== Inter-alpha-trypsin inhibitor heavy chain H2 (ITIH2) in Bos taurus ==

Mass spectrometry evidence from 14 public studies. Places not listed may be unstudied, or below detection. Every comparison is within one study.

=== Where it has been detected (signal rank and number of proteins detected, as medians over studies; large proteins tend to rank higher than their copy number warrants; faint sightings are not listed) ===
- cumulus cells — #13 of 2100 (1 study)
- blood plasma — #42 of 220 (2 studies, 42 to 43)
- corpus luteum — #140 of 1700 (1 study)
- testis — #390 of 4400 (1 study)
- embryo — #400 of 1700 (1 study)
- milk (Bos mutus with Bos taurus) — #200 of 410 (1 study)
- milk — #210 of 410 (2 studies, 190 to 230)
- cottage cheese (microbial community with Bos taurus) — #280 of 700 (1 study)
- submandibular gland — #660 of 3100 (1 study)
- kefir (microbial community with Bos taurus) — #240 of 390 (1 study)
- vitreous humor — #430 of 1200 (1 study)
- yogurt (microbial community with Bos taurus) — #370 of 580 (1 study)
- Brie cheese (microbial community with Bos taurus) — #780 of 1400 (1 study)
- anterior pituitary — #1300 of 3800 (1 study)

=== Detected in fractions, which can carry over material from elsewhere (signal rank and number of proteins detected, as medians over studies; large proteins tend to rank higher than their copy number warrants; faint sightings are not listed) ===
- blood serum, filter-retained particles — #44 of 1100 (1 study)
- ovarian medulla, decellularized extracellular matrix — #190 of 2200 (1 study)
- ovarian cortex, decellularized extracellular matrix — #210 of 1900 (1 study)
- endometrium, decellularized extracellular matrix — #310 of 1900 (1 study)
- oviduct, decellularized extracellular matrix — #400 of 2500 (1 study)
- uterine fluid, extracellular vesicles — #420 of 2100 (1 study)

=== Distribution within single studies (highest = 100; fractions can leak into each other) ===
- ovarian medulla decellularized extracellular matrix 100, ovarian cortex decellularized extracellular matrix 81, endometrium decellularized extracellular matrix 39, oviduct decellularized extracellular matrix 33

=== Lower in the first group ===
- corpus luteum of German Fleckvieh dairy cows | estrous cycle day 8-12 vs day 5-7 | 2.1-fold (n=8)
- pools of 4 in vivo-developed embryos from Holstein donor cows | blastocyst vs 8-12 cell stage | 2.6-fold (n=4)